**rpsM (Small ribosomal subunit protein uS13), Bacillus subtilis**

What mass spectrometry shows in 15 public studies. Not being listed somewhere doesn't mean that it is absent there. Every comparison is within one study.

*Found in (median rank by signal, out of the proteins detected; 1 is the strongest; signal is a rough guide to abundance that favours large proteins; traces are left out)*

- cultured cells  no. 57 of 1600 (9 studies, middle half 42 to 140)
- pellicle biofilm  no. 96 of 2500 (1 study)
- spores  no. 190 of 1500 (2 studies, 180 to 200)
- spores and germinating cells  no. 250 of 1500 (1 study)

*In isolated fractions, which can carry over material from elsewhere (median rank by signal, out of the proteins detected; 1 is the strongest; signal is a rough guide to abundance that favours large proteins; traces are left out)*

- cultured cells, soluble fraction  no. 24 of 1700 (1 study)
- cultured cells, cytosol  no. 43 of 930 (2 studies, 29 to 57)

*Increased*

- ymcA deletion vs wild type, 60 min after shift to 54 °C [Bacillus subtilis cultures grown in LB medium at 37 °C]: 1.7× (n=3)

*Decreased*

- 3% ethanol (60 min) vs untreated [Bacillus subtilis PY79 wild-type cells]: 1.8× (n=3)
- 60 min at 54 °C vs before heat shock, wild type [Bacillus subtilis cultures grown in LB medium at 37 °C]: 1.6× (n=3)
- transition phase vs late exponential phase, wild type [Bacillus subtilis 168 cells grown in LB]: 2.4× (n=4)